Vibrio cholerae MSHA biogenesis protein MshL (VC_0402)

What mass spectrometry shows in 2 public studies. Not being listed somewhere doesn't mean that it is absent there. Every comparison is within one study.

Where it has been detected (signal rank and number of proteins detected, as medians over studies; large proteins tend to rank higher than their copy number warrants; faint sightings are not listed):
cultured cells  rank 420 of 2200 (1 study)

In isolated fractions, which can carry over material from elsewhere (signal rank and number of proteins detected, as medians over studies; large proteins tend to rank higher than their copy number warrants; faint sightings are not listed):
cultured cells, membranes  rank 140 of 1700 (1 study)

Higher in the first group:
rpoN knockout vs wild type, in Vibrio cholerae cells: 1.4-fold (n=4)

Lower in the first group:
luxO and hapR double knockout vs luxO knockout, in Vibrio cholerae cells: 1.5-fold (n=4)